**SEC24C Protein transport protein SEC24 C, Arabidopsis thaliana**

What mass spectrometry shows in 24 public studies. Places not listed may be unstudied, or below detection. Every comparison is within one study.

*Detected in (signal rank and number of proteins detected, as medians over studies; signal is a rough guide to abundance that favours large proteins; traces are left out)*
root | rank 1400 of 6600 (5 studies, 1200 to 2300)
shoot | rank 1800 of 5200 (4 studies, 1600 to 2100)
seedling | rank 2100 of 5400 (7 studies, 750 to 2700)
whole plant | rank 2100 of 4600 (5 studies, 2000 to 6800)
cell suspension culture | rank 2400 of 4800 (1 study)
seed | rank 3200 of 7800 (1 study)
cultured cells | rank 2600 of 5100 (2 studies, 2300 to 2900)
leaf epidermis | rank 2300 of 3700 (1 study)
leaf epidermis (Arabidopsis thaliana with Fusarium graminearum) | rank 2400 of 3600 (1 study)
leaf | rank 2400 of 3700 (2 studies, 2100 to 2800)

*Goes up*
whole Arabidopsis thaliana plants | var1-1 mutant vs wild type, under cold stress at 12 °C | 2.3-fold (n=3)

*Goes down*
Arabidopsis thaliana Col-0 plants | carbon starvation vs control with carbon | 2.3-fold (n=4)
Arabidopsis thaliana plants | carbon starvation vs control with carbon, in atg8 nine-gene mutant | 3.1-fold (n=4)

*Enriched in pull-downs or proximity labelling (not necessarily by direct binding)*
streptavidin pull-downs from roots of Arabidopsis thaliana seedlings fed biotin | CASP1-TurboID vs cytosolic TurboID | 7.1-fold (n=3)
streptavidin pull-downs from roots of Arabidopsis thaliana seedlings fed biotin | CASP1-TurboID vs plasma membrane TurboID (SYP122) | 5.3-fold (n=3)